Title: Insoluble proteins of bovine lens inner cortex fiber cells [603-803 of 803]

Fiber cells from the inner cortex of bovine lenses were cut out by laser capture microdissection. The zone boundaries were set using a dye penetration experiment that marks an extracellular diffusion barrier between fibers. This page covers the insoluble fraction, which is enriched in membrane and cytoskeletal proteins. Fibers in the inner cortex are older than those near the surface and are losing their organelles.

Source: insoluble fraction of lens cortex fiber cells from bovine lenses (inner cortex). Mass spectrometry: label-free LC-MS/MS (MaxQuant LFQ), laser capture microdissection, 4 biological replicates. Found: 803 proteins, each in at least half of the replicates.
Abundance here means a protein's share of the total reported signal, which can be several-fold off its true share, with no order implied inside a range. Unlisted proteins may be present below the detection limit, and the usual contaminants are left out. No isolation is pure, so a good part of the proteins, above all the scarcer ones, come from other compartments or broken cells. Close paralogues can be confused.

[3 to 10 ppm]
ALDH3B1 (Aldehyde dehydrogenase family 3 member B1); CAB39 (Calcium-binding protein 39); CAPS (Calcyphosin); CAPZA1 (F-actin-capping protein subunit alpha-1); CAST (Calpain inhibitor); COPS3 (COP9 signalosome complex subunit 3); COPS5 (COP9 signalosome subunit 5); CORO2B (Coronin); CUL2 (CUL2 protein); DCTN4 (Dynactin subunit 4); DIP2A (Disco interacting protein 2 homolog A); EEF1D (Elongation factor 1-delta); EIF3D (Eukaryotic translation initiation factor 3 subunit D); EIF3E (Eukaryotic translation initiation factor 3 subunit E); EIF4G1 (Eukaryotic translation initiation factor 4 gamma 1).
ELMO1 (Engulfment and cell motility 1); EPPK1 (Uncharacterized protein); FAM98A (Family with sequence similarity 98 member A); FLII (FLII actin remodeling protein); G6PD (Glucose-6-phosphate 1-dehydrogenase); GFPT1 (Glutamine--fructose-6-phosphate transaminase (isomerizing)); GMPPA (GDP-mannose pyrophosphorylase A); HTRA1 (Serine protease HTRA1); IAH1 (Isoamyl acetate-hydrolyzing esterase 1 homolog); LYPLA1 (Acyl-protein thioesterase 1); LZTFL1 (Leucine zipper transcription factor-like protein 1); MRPL27 (Large ribosomal subunit protein bL27m); MTAP (S-methyl-5'-thioadenosine phosphorylase); MYO1B (MYO1B protein); NUDCD3 (NudC domain containing 3).
PFDN5 (Prefoldin subunit 5); PPL (Periplakin); PSME4 (Proteasome activator complex subunit 4); PSMF1 (Proteasome inhibitor PI31 subunit); RAP2C (Ras-related protein Rap-2c); RPL11 (Large ribosomal subunit protein uL5); RPL12 (Large ribosomal subunit protein uL11); RPS12 (Small ribosomal subunit protein eS12); RTRAF (RNA transcription, translation and transport factor protein); SEC22B (SEC22 homolog B, vesicle trafficking protein); SNAP23 (Synaptosomal-associated protein); SQSTM1 (Sequestosome 1); STXBP1 (Syntaxin-binding protein 1); TBC1D17 (TBC1 domain family member 17); TIMM17B (Mitochondrial import inner membrane translocase subunit Tim17-B).
TOMM70 (Translocase of outer mitochondrial membrane 70); UFC1 (Ubiquitin-fold modifier-conjugating enzyme 1); UFD1 (Ubiquitin recognition factor in ER associated degradation 1); VAMP2 (Vesicle-associated membrane protein 2); XPO7 (Exportin 7).

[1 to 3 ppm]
ACBD6 (Acyl-CoA-binding domain-containing protein 6); ACO1 (Cytoplasmic aconitate hydratase); ACTR10 (Actin-related protein 10); AHSA1 (AHA1, activator of heat shock 90kDa protein ATPase homolog 1 (Yeast)); AKAP13 (A-kinase anchoring protein 13); ALDH7A1 (Alpha-aminoadipic semialdehyde dehydrogenase); ANXA7 (Annexin A7); AP1B1 (AP complex subunit beta); APPL1 (APPL1 protein); ATP5F1C (ATP synthase F(1) complex subunit gamma, mitochondrial).
ATP5MF (ATP synthase F(0) complex subunit f, mitochondrial); ATP5MG (ATP synthase F(0) complex subunit g, mitochondrial); BCL2L13 (BCL2 like 13); BSG (Basigin); BTF3 (Transcription factor BTF3); CA14 (Carbonic anhydrase 14); CADM3 (Cell adhesion molecule 3); CHN1 (N-chimaerin); CIRBP (Cold-inducible RNA-binding protein); CISD1 (CDGSH iron-sulfur domain-containing protein 1).
COASY (Coenzyme A synthase); COPG1 (Coatomer subunit gamma-1); CSN1S1 (Alpha-S1-casein); CSNK2A1 (Casein kinase II subunit alpha); CYB5R1 (NADH-cytochrome b5 reductase 1); DAAM1 (Dishevelled associated activator of morphogenesis 1); DHDH (Trans-1,2-dihydrobenzene-1,2-diol dehydrogenase); DNAJA2 (DnaJ homolog subfamily A member 2); DNAJC5 (DnaJ homolog subfamily C member 5); DNM2 (Dynamin-2).
DPM1 (Dolichol-phosphate mannosyltransferase subunit 1); EEF1A2 (Elongation factor 1-alpha 2); EIF2B1 (Translation initiation factor eIF2B subunit alpha); EIF3B (Eukaryotic translation initiation factor 3 subunit B); EIF3M (Eukaryotic translation initiation factor 3 subunit M); EML4 (EMAP like 4); GIPC1 (GIPC PDZ domain containing family member 1); GNG10 (Guanine nucleotide-binding protein subunit gamma); GNG7 (Guanine nucleotide-binding protein G(I)/G(S)/G(O) subunit gamma-7); GSPT1 (G1 to S phase transition 1).
HNRNPH2/HNRNPF (Heterogeneous nuclear ribonucleoprotein H2); HNRNPH3 (Heterogeneous nuclear ribonucleoprotein H3); HNRNPL (Heterogeneous nuclear ribonucleoprotein L); HSDL1 (Inactive hydroxysteroid dehydrogenase-like protein 1); IFIT5 (Interferon-induced protein with tetratricopeptide repeats 5); IGSF9 (Immunoglobulin superfamily member 9); IPO4 (Importin 4); IQGAP2 (IQ motif containing GTPase activating protein 2); IST1 (IST1 homolog); ITGA6 (Integrin subunit alpha 6).
KIF1A (Kinesin family member 1A); KLC1 (Kinesin light chain); KPNA6 (Importin subunit alpha-7); LCMT1 (Leucine carboxyl methyltransferase 1); LNPK (Endoplasmic reticulum junction formation protein lunapark); LRRC40 (Leucine rich repeat containing 40); LYPLA2 (Lysophospholipase 2); LZIC (Leucine zipper and CTNNBIP1 domain-containing protein); MAP2K2 (Mitogen-activated protein kinase kinase 2); MKRN2 (Probable E3 ubiquitin-protein ligase makorin-2).
MLEC (MLEC protein); MPC2 (Mitochondrial pyruvate carrier); NAPG (Gamma-soluble NSF attachment protein); NEGR1 (Uncharacterized protein); NSFL1C (NSFL1 cofactor p47); NUBP2 (Cytosolic Fe-S cluster assembly factor NUBP2); PAFAH1B3 (Platelet-activating factor acetylhydrolase IB subunit alpha1); PIN4 (Peptidyl-prolyl cis-trans isomerase NIMA-interacting 4); PKP1 (Plakophilin-1); PRKACB (cAMP-dependent protein kinase catalytic subunit beta).
PRKCA/PRKCB (Protein kinase C alpha type); PRPSAP2 (Phosphoribosyl pyrophosphate synthase-associated protein 2); PURB (Purine rich element binding protein B); RAB9A (RAB9A, member RAS oncogene family); RACK1 (Small ribosomal subunit protein RACK1); REXO2 (Oligoribonuclease, mitochondrial); RHEB (GTP-binding protein Rheb); RILPL1 (RILP-like protein 1); ROCK2 (Rho-associated protein kinase 2); RPL10A (Large ribosomal subunit protein uL1).
RPL30 (Large ribosomal subunit protein eL30); RPS10 (Small ribosomal subunit protein eS10); RPS16 (Small ribosomal subunit protein uS9); RPS19 (Small ribosomal subunit protein eS19); RPS20 (Small ribosomal subunit protein uS10); RRAGA (Ras-related GTP-binding protein A); S100A16 (Protein S100-A16); SH3GLB1 (Endophilin-B1); SLC25A6/SLC25A5 (ADP/ATP translocase 3); SLC7A5 (Solute carrier family 7 member 5).
SORBS1 (Sorbin and SH3 domain containing 1); SPART (Spartin); SRD5A2 (3-oxo-5-alpha-steroid 4-dehydrogenase); SRP72 (Signal recognition particle subunit SRP72); STK39 (Non-specific serine/threonine protein kinase); STX7 (Syntaxin-7); TESK2 (Testis associated actin remodelling kinase 2); TMEM40 (Transmembrane protein 40); TNPO2 (Transportin 2); TRAPPC1 (Trafficking protein particle complex subunit 1).
TRMT61A (tRNA (adenine(58)-N(1))-methyltransferase catalytic subunit TRMT61A); TSG101 (TSG101 protein); TTLL12 (Tubulin tyrosine ligase like 12); UBE2O (Ubiquitin conjugating enzyme E2 O); UCHL3 (Ubiquitin carboxyl-terminal hydrolase isozyme L3); UQCR10 (Cytochrome b-c1 complex subunit 9); VAPA (Vesicle-associated membrane protein-associated protein A); VBP1 (Prefoldin subunit 3); VPS4A (Vesicle-fusing ATPase); XPOT (Exportin-T).

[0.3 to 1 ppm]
AP1G1 (AP-1 complex subunit gamma); ARF2 (ADP-ribosylation factor 2); ARHGAP12 (Rho GTPase activating protein 12); ATP6V1C1 (V-type proton ATPase subunit C 1); BUD31 (Protein BUD31 homolog); C20H5orf51 (Chromosome 20 C5orf51 homolog); CAND2 (TIP120 domain-containing protein); CANX (Calnexin); CD2AP (CD2 associated protein); COPA (Coatomer subunit alpha); COPB1 (Coatomer subunit beta); CPD (Carboxypeptidase D); CUL4A (Cullin 4A); DNM3 (Dynamin GTPase); ECPAS (Ecm29 proteasome adaptor and scaffold); FIS1 (Mitochondrial fission 1 protein); HPCAL1/HPCA/NCALD (Hippocalcin-like protein 1); MINPP1 (2,3-bisphosphoglycerate 3-phosphatase).
NMT1 (Glycylpeptide N-tetradecanoyltransferase 1); NRBP1 (Nuclear receptor binding protein 1); PDIA6 (Protein disulfide-isomerase A6); PPP1CC/PPP1CB/PPP1CA (Serine/threonine-protein phosphatase PP1-gamma catalytic subunit); PPP1R7 (Protein phosphatase 1 regulatory subunit 7); PRELID1 (PRELI domain-containing protein 1, mitochondrial); PSMG2 (Proteasome assembly chaperone 2); RPLP0 (Large ribosomal subunit protein uL10); SNX27 (Sorting nexin-27); TIPRL (TIP41-like protein); TTC37 (Tetratricopeptide repeat domain 37); UBR4 (Ubiquitin protein ligase E3 component n-recognin 4); VDAC2 (Non-selective voltage-gated ion channel VDAC2).

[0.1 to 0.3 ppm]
ANXA9 (Annexin A9); BCAP31 (B-cell receptor-associated protein); CDK5 (Cyclin-dependent kinase 5); NT5DC2 (5-nucleotidase domain containing 2); PANK4 (4-phosphopantetheine phosphatase); RPL13 (Large ribosomal subunit protein eL13); TCP11L1 (T-complex 11 like 1); VDAC1 (Non-selective voltage-gated ion channel VDAC1); VDAC3 (Non-selective voltage-gated ion channel VDAC3).

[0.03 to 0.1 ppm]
MDH2 (Malate dehydrogenase, mitochondrial): known location: mitochondrion.